**marg-1 Pharyngeal MARGginal cell marker in Caenorhabditis elegans**

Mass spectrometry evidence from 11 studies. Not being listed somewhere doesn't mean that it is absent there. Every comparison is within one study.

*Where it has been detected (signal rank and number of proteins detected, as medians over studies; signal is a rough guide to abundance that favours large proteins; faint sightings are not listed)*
  whole organism  rank 1900 of 4500 (3 studies, 1100 to 2000)
  whole animal  rank 2200 of 5500 (2 studies, 1500 to 2900)
  young adult  rank 2200 of 5200 (2 studies, 1800 to 2600)
  whole body  rank 2500 of 5100 (3 studies, 1100 to 2600)

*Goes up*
  200 µg/mL silica nanoparticles vs water mock control — whole 4-day-old adult Caenorhabditis elegans EG1285 unc-47p::GFP GABAergic reporter worms — 2.8× (n=6)

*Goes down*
  day 5 vs day 1 of adulthood, wild type — whole adult C. elegans worms — 1.9× (n=4)
  day 15 vs day 1 of adulthood, wild type — whole adult C. elegans worms — 1.7× (n=4)